Title: GLYMA_06G195800 – Peptidyl-prolyl cis-trans isomerase in Glycine max

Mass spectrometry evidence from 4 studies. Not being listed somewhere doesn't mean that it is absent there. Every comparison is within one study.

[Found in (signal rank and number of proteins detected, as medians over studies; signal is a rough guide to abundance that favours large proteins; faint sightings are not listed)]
  radicle	#1500 of 3100 (1 study)
  seed	#1600 of 3500 (1 study)
  alternative protein food	#2200 of 4300 (1 study)
  root	#3500 of 5500 (1 study)